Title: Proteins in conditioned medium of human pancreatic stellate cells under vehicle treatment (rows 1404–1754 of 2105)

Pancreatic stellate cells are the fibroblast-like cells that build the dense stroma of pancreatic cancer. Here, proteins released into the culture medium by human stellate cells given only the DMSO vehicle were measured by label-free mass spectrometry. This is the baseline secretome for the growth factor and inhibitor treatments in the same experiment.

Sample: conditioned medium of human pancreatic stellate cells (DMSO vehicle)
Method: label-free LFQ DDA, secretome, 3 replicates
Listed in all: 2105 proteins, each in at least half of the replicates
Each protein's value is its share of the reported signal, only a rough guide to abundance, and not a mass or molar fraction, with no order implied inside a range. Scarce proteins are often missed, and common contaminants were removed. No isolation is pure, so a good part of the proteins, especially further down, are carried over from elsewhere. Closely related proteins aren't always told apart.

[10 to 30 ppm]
AAK1 (AP2-associated protein kinase 1); AAMP (Angio-associated migratory cell protein); ABCF2 (ATP-binding cassette sub-family F member 2); ACO2 (Aconitate hydratase, mitochondrial); ACOT1/ACOT2 (Acyl-coenzyme A thioesterase 1); ACTR1B (Beta-centractin); ADA (Adenosine deaminase); ADAM17 (Disintegrin and metalloproteinase domain-containing protein 17).
ADAMTS4 (A disintegrin and metalloproteinase with thrombospondin motifs 4); ADPRS (ADP-ribosylhydrolase ARH3); AGA (N(4)-(beta-N-acetylglucosaminyl)-L-asparaginase); AGL (Glycogen debranching enzyme); AHCYL1/AHCYL2 (S-adenosylhomocysteine hydrolase-like protein 1); AKR1C3 (Aldo-keto reductase family 1 member C3); ALDH16A1 (Aldehyde dehydrogenase family 16 member A1); ALDH1A3 (Retinaldehyde dehydrogenase 3).
ANGPTL2 (Angiopoietin-related protein 2); ANK2 (Ankyrin-2); ANKFY1 (Rabankyrin-5); AOX1 (Aldehyde oxidase); AP3M1 (AP-3 complex subunit mu-1); API5 (Apoptosis inhibitor 5); APOD (Apolipoprotein D); ARFGEF1 (Brefeldin A-inhibited guanine nucleotide-exchange protein 1).
ARFIP1 (Arfaptin-1); ARHGEF2 (Rho guanine nucleotide exchange factor 2); ARIH1 (E3 ubiquitin-protein ligase ARIH1); ARL3 (ADP-ribosylation factor-like protein 3); ARL6IP5 (PRA1 family protein 3); ARPC5L (Actin-related protein 2/3 complex subunit 5-like protein); ARSA (Arylsulfatase A); ASMTL (Probable bifunctional dTTP/UTP pyrophosphatase/methyltransferase protein).
ATG3 (Ubiquitin-like-conjugating enzyme ATG3); ATP2B4 (Plasma membrane calcium-transporting ATPase 4); ATP6V0D1 (V-type proton ATPase subunit d 1); ATP6V1D (V-type proton ATPase subunit D); ATP6V1G1 (V-type proton ATPase subunit G 1); ATP6V1H (V-type proton ATPase subunit H); ATRN (Attractin); ATXN10 (Ataxin-10).
ATXN2 (Ataxin-2); AXL (Tyrosine-protein kinase receptor UFO); BCL2L13 (Bcl-2-like protein 13); BICD2 (Protein bicaudal D homolog 2); BRK1 (Protein BRICK1); BTD (Biotinidase); C11orf68 (UPF0696 protein C11orf68); CA12 (Carbonic anhydrase 12).
CANX (Calnexin); CARHSP1 (Calcium-regulated heat-stable protein 1); CCAR2 (Cell cycle and apoptosis regulator protein 2); CCDC124 (Coiled-coil domain-containing protein 124); CCDC6 (Coiled-coil domain-containing protein 6); CD2AP (CD2-associated protein); CD99 (CD99 antigen); CDK5RAP3 (CDK5 regulatory subunit-associated protein 3).
CDKN2A/CDKN2B (Cyclin-dependent kinase inhibitor 2A); CHMP4A (Charged multivesicular body protein 4a); CHMP5 (Charged multivesicular body protein 5); CKAP5 (Cytoskeleton-associated protein 5); CLN5 (Bis(monoacylglycero)phosphate synthase CLN5); CNPY4 (Protein canopy homolog 4); COL7A1 (Collagen alpha-1(VII) chain); COMMD9 (COMM domain-containing protein 9).
COPS8 (COP9 signalosome complex subunit 8); COPZ2 (Coatomer subunit zeta-2); CPSF6 (Cleavage and polyadenylation specificity factor subunit 6); CRELD2 (Protein disulfide isomerase CRELD2); CRIP2 (Cysteine-rich protein 2); CSK (Tyrosine-protein kinase CSK); CSNK2A2 (Casein kinase II subunit alpha'); CTBS (Di-N-acetylchitobiase).
CUL1 (Cullin-1); CXCL8 (Interleukin-8); CYB5A (Cytochrome b5); CYB5R3 (NADH-cytochrome b5 reductase 3); CYGB (Cytoglobin); DDX21 (Nucleolar RNA helicase 2); DDX5 (Probable ATP-dependent RNA helicase DDX5); DERA (Deoxyribose-phosphate aldolase).
DHX15 (ATP-dependent RNA helicase DHX15); DHX29 (ATP-dependent RNA helicase DHX29); DIABLO (Diablo IAP-binding mitochondrial protein); DLG1 (Disks large homolog 1); DNAJA2 (DnaJ homolog subfamily A member 2); DNAJB1 (DnaJ homolog subfamily B member 1); DNAJC10 (DnaJ homolog subfamily C member 10); DNPH1 (5-hydroxymethyl-dUMP N-hydrolase).
DOHH (Deoxyhypusine hydroxylase); DPP4 (Dipeptidyl peptidase 4); DRG1 (Developmentally-regulated GTP-binding protein 1); DTD1 (D-aminoacyl-tRNA deacylase 1); ECHDC1 (Ethylmalonyl-CoA decarboxylase); ECHS1 (Enoyl-CoA hydratase, mitochondrial); EDC4 (Enhancer of mRNA-decapping protein 4); EFL1 (Elongation factor-like GTPase 1).
EIF2AK2 (Interferon-induced, double-stranded RNA-activated protein kinase); EIF2B1 (Translation initiation factor eIF2B subunit alpha); EIF4A3 (Eukaryotic initiation factor 4A-III); EIPR1 (EARP and GARP complex-interacting protein 1); EMD (Emerin); ENG (Endoglin); ENOPH1 (Enolase-phosphatase E1); EPN1 (Epsin-1).
EPS15 (Epidermal growth factor receptor substrate 15); EPS8L2 (Epidermal growth factor receptor kinase substrate 8-like protein 2); ERAP2 (Endoplasmic reticulum aminopeptidase 2); ESYT1 (Extended synaptotagmin-1); EXT1 (Exostosin-1); FHL1 (Four and a half LIM domains protein 1); FHL3 (Four and a half LIM domains protein 3); FXR2 (RNA-binding protein FXR2).
GAA (Lysosomal alpha-glucosidase); GABARAPL2 (Gamma-aminobutyric acid receptor-associated protein-like 2); GALNT10 (Polypeptide N-acetylgalactosaminyltransferase 10); GBP1 (Guanylate-binding protein 1); GCLM (Glutamate--cysteine ligase regulatory subunit); GDF6 (Growth/differentiation factor 6); GEMIN5 (Gem-associated protein 5); GID8 (Glucose-induced degradation protein 8 homolog).
GMPPA (Mannose-1-phosphate guanylyltransferase regulatory subunit alpha); GNB4 (Guanine nucleotide-binding protein subunit beta-4); GNPTG (N-acetylglucosamine-1-phosphotransferase subunit gamma); GOLGA3 (Golgin subfamily A member 3); GOLGA4 (Golgin subfamily A member 4); GOLPH3 (Golgi phosphoprotein 3); GPX7 (Glutathione peroxidase 7); GTF2I (General transcription factor II-I).
GUK1 (Guanylate kinase); HAGH (Hydroxyacylglutathione hydrolase, mitochondrial); HBS1L (HBS1-like protein); HDGFL2 (Hepatoma-derived growth factor-related protein 2); HECTD1 (E3 ubiquitin-protein ligase HECTD1); HIP1 (Huntingtin-interacting protein 1); HK2 (Hexokinase-2); HMGCS1 (Hydroxymethylglutaryl-CoA synthase, cytoplasmic).
HNRNPDL (Heterogeneous nuclear ribonucleoprotein D-like); HNRNPH2 (Heterogeneous nuclear ribonucleoprotein H2); HNRNPUL1 (Heterogeneous nuclear ribonucleoprotein U-like protein 1); HOOK3 (Protein Hook homolog 3); HPCAL1 (Hippocalcin-like protein 1); HS1BP3 (HCLS1-binding protein 3); HSD17B4 (Peroxisomal multifunctional enzyme type 2); HSPBP1 (Hsp70-binding protein 1).
IAH1 (Isoamyl acetate-hydrolyzing esterase 1 homolog); IFT25 (Intraflagellar transport protein 25 homolog); IGBP1 (Immunoglobulin-binding protein 1); IGF2BP3 (Insulin-like growth factor 2 mRNA-binding protein 3); IKBKG (NF-kappa-B essential modulator); IL6ST (Interleukin-6 receptor subunit beta); ITGA2 (Integrin alpha-2); KANK2 (KN motif and ankyrin repeat domain-containing protein 2).
KIF2A (Kinesin-like protein KIF2A); KIFBP (KIF-binding protein); KPNA1 (Importin subunit alpha-5); KRT19 (Keratin, type I cytoskeletal 19); LOXL1 (Lysyl oxidase homolog 1); LRRFIP2 (Leucine-rich repeat flightless-interacting protein 2); LYAR (Cell growth-regulating nucleolar protein); LYPLA2 (Acyl-protein thioesterase 2).
MACROH2A1 (Core histone macro-H2A.1); MAGED2 (Melanoma-associated antigen D2); MAGOH/MAGOHB (Protein mago nashi homolog); MAN2B1 (Lysosomal alpha-mannosidase); MANBA (Beta-mannosidase); MAP2 (Microtubule-associated protein 2); MAP2K3/MAP2K6 (Dual specificity mitogen-activated protein kinase kinase 3); MATR3 (Matrin-3).
MAVS (Mitochondrial antiviral-signaling protein); MCFD2 (Multiple coagulation factor deficiency protein 2); MCRIP1 (Mapk-regulated corepressor-interacting protein 1); MGAT1 (Alpha-1,3-mannosyl-glycoprotein 2-beta-N-acetylglucosaminyltransferase); MICAL1 ([F-actin]-monooxygenase MICAL1); MMS19 (MMS19 nucleotide excision repair protein homolog); MPI (Mannose-6-phosphate isomerase); MPRIP (Myosin phosphatase Rho-interacting protein).
MPST (3-mercaptopyruvate sulfurtransferase); MVD (Diphosphomevalonate decarboxylase); MYG1 (MYG1 exonuclease); MYO1B (Unconventional myosin-Ib); MYO1E (Unconventional myosin-Ie); NAE1 (NEDD8-activating enzyme E1 regulatory subunit); NASP (Nuclear autoantigenic sperm protein); NCDN (Neurochondrin).
NEK7 (Serine/threonine-protein kinase Nek7); NHLRC2 (NHL repeat-containing protein 2); NIF3L1 (NIF3-like protein 1); NIT1 (Deaminated glutathione amidase); NOTCH2 (Neurogenic locus notch homolog protein 2); NPEPL1 (Probable aminopeptidase NPEPL1); NPLOC4 (Nuclear protein localization protein 4 homolog); NUDCD3 (NudC domain-containing protein 3).
NUDT2 (Bis(5'-nucleosyl)-tetraphosphatase [asymmetrical]); NUMB (Protein numb homolog); OGA (Protein O-GlcNAcase); P3H3 (Prolyl 3-hydroxylase 3); PAPSS1 (Bifunctional 3'-phosphoadenosine 5'-phosphosulfate synthase 1); PCID2 (PCI domain-containing protein 2); PCNP (PEST proteolytic signal-containing nuclear protein); PCSK9 (Proprotein convertase subtilisin/kexin type 9).
PCYT1A (Choline-phosphate cytidylyltransferase A); PCYT2 (Ethanolamine-phosphate cytidylyltransferase); PDGFRB (Platelet-derived growth factor receptor beta); PDXDC1 (Pyridoxal-dependent decarboxylase domain-containing protein 1); PEX19 (Peroxisomal biogenesis factor 19); PFKM (ATP-dependent 6-phosphofructokinase, muscle type); PGRMC1 (Membrane-associated progesterone receptor component 1); PGRMC2 (Membrane-associated progesterone receptor component 2).
PIN1 (Peptidyl-prolyl cis-trans isomerase NIMA-interacting 1); PLA2G15 (Lysosomal phospholipase A and acyltransferase); PLD3 (5'-3' exonuclease PLD3); PLXNB2 (Plexin-B2); PML (Protein PML); POLR1C (DNA-directed RNA polymerases I and III subunit RPAC1); POLR2E (DNA-directed RNA polymerases I, II, and III subunit RPABC1); PPFIBP1 (Liprin-beta-1).
PPP4R1 (Serine/threonine-protein phosphatase 4 regulatory subunit 1); PPP6C (Serine/threonine-protein phosphatase 6 catalytic subunit); PPP6R3 (Serine/threonine-protein phosphatase 6 regulatory subunit 3); PPT1 (Palmitoyl-protein thioesterase 1); PRKACA (cAMP-dependent protein kinase catalytic subunit alpha); PRKACB (cAMP-dependent protein kinase catalytic subunit beta); PRKG1 (cGMP-dependent protein kinase 1); PRPF8 (Pre-mRNA-processing-splicing factor 8).
PRRC1 (Protein PRRC1); PSPC1 (Paraspeckle component 1); PTK7 (Inactive tyrosine-protein kinase 7); PTPN12 (Tyrosine-protein phosphatase non-receptor type 12); PTRHD1 (Putative peptidyl-tRNA hydrolase PTRHD1); PTTG1IP (Pituitary tumor-transforming gene 1 protein-interacting protein); PWP1 (Periodic tryptophan protein 1 homolog); PYCR3 (Pyrroline-5-carboxylate reductase 3).
QPCT (Glutaminyl-peptide cyclotransferase); RAB11FIP5 (Rab11 family-interacting protein 5); RAB3GAP1 (Rab3 GTPase-activating protein catalytic subunit); RAB3GAP2 (Rab3 GTPase-activating protein non-catalytic subunit); RABEPK (Rab9 effector protein with kelch motifs); RABGEF1 (Rab5 GDP/GTP exchange factor); RALY (RNA-binding protein Raly); RANBP3 (Ran-binding protein 3).
RAPH1 (Ras-associated and pleckstrin homology domains-containing protein 1); RBBP9 (Serine hydrolase RBBP9); RBM12 (RNA-binding protein 12); RCC1 (Regulator of chromosome condensation); RECK (Reversion-inducing cysteine-rich protein with Kazal motifs); RHOG (Rho-related GTP-binding protein RhoG); RIC8A (Chaperone Ric-8A); RILPL1 (RILP-like protein 1).
RNASET2 (Ribonuclease T2); RNF14 (E3 ubiquitin-protein ligase RNF14); ROCK2 (Rho-associated protein kinase 2); RPL22L1 (Ribosomal protein eL22-like); RRAGA/RRAGB (Ras-related GTP-binding protein A); RSL1D1 (Ribosomal L1 domain-containing protein 1); RTCA (RNA 3'-terminal phosphate cyclase); RTN3 (Reticulon-3).
RWDD1 (RWD domain-containing protein 1); SAFB/SAFB2 (Scaffold attachment factor B1); SDF2L1 (Stromal cell-derived factor 2-like protein 1); SEC24A (Protein transport protein Sec24A); SEC24B (Protein transport protein Sec24B); SELENOM (Selenoprotein M); SERF2 (Small EDRK-rich factor 2); SERPINB8 (Serpin B8).
SF1 (Splicing factor 1); SF3A2 (Splicing factor 3A subunit 2); SF3B4 (Splicing factor 3B subunit 4); SGTB (Small glutamine-rich tetratricopeptide repeat-containing protein beta); SH3KBP1 (SH3 domain-containing kinase-binding protein 1); SHISA5 (Protein shisa-5); SLC1A5 (Neutral amino acid transporter B(0)); SLK (STE20-like serine/threonine-protein kinase).
SNAP23 (Synaptosomal-associated protein 23); SNRNP200 (U5 small nuclear ribonucleoprotein 200 kDa helicase); SNRPC (U1 small nuclear ribonucleoprotein C); SNRPD1 (Small nuclear ribonucleoprotein Sm D1); SNX18 (Sorting nexin-18); SRA1 (Steroid receptor RNA activator 1); SRP68 (Signal recognition particle subunit SRP68); SRSF2/SRSF8 (Serine/arginine-rich splicing factor 2).
SRSF9 (Serine/arginine-rich splicing factor 9); SRXN1 (Sulfiredoxin-1); STAM2 (Signal transducing adapter molecule 2); STAMBP (STAM-binding protein); STK24 (Serine/threonine-protein kinase 24); STX7 (Syntaxin-7); TARDBP (TAR DNA-binding protein 43); TAX1BP3 (Tax1-binding protein 3).
TCEAL3/TCEAL6/TCEAL5 (Transcription elongation factor A protein-like 3); TFRC (Transferrin receptor protein 1); TMED9 (Transmembrane emp24 domain-containing protein 9); TNFRSF10D (Tumor necrosis factor receptor superfamily member 10D); TNFRSF12A (Tumor necrosis factor receptor superfamily member 12A); TOLLIP (Toll-interacting protein); TOR1B (Torsin-1B); TSNAX (Translin-associated protein X).
UACA (Uveal autoantigen with coiled-coil domains and ankyrin repeats); UBA3 (NEDD8-activating enzyme E1 catalytic subunit); UBA5 (Ubiquitin-like modifier-activating enzyme 5); UBE2L6 (Ubiquitin/ISG15-conjugating enzyme E2 L6); UBE2V2 (Ubiquitin-conjugating enzyme E2 variant 2); UBE2Z (Ubiquitin-conjugating enzyme E2 Z); UBE3A (Ubiquitin-protein ligase E3A); UBFD1 (Ubiquitin domain-containing protein UBFD1).
UBXN1 (UBX domain-containing protein 1); UFC1 (Ubiquitin-fold modifier-conjugating enzyme 1); UFD1 (Ubiquitin recognition factor in ER-associated degradation protein 1); ULBP2/RAET1L/RAET1G (UL16-binding protein 2); VPS16 (Vacuolar protein sorting-associated protein 16 homolog); VPS26B (Vacuolar protein sorting-associated protein 26B); WASF2 (Actin-binding protein WASF2); WASHC2A/WASHC2C (WASH complex subunit 2A).
WASHC4 (WASH complex subunit 4); WASHC5 (WASH complex subunit 5); WDR12 (Ribosome biogenesis protein WDR12); WIPI1 (WD repeat domain phosphoinositide-interacting protein 1); WNT5B (Protein Wnt-5b); XPO7 (Exportin-7); YTHDF3/YTHDF1 (YTH domain-containing family protein 3); ZBTB8OS (Protein archease).
ZNF207 (BUB3-interacting and GLEBS motif-containing protein ZNF207); ZNF622 (Cytoplasmic 60S subunit biogenesis factor ZNF622); ZNRD2 (Protein ZNRD2).

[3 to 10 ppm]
ACYP1 (Acylphosphatase-1); ARSB (Arylsulfatase B); BANF1 (Barrier-to-autointegration factor); COA6 (Cytochrome c oxidase assembly factor 6 homolog); COMT (Catechol O-methyltransferase); CTNND1 (Catenin delta-1); DCTN5 (Dynactin subunit 5); DDX42 (ATP-dependent RNA helicase DDX42); EDIL3 (EGF-like repeat and discoidin I-like domain-containing protein 3); GALE (UDP-glucose 4-epimerase); GNAS (Guanine nucleotide-binding protein G(s) subunit alpha isoforms short); IGFBP5 (Insulin-like growth factor-binding protein 5); INPP1 (Inositol polyphosphate 1-phosphatase); LUC7L2 (Putative RNA-binding protein Luc7-like 2); MAN1B1 (Endoplasmic reticulum mannosyl-oligosaccharide 1,2-alpha-mannosidase); MYBBP1A (Myb-binding protein 1A); NDUFS6 (NADH dehydrogenase [ubiquinone] iron-sulfur protein 6, mitochondrial); PEF1 (Peflin); PNPO (Pyridoxine-5'-phosphate oxidase); PSME4 (Proteasome activator complex subunit 4); RGMB (Repulsive guidance molecule B); ROCK1 (Rho-associated protein kinase 1); SH3GLB1 (Endophilin-B1); SHC1 (SHC-transforming protein 1).
STK10 (Serine/threonine-protein kinase 10); STRN3 (Striatin-3); TRIO (Triple functional domain protein); TSKU (Tsukushi).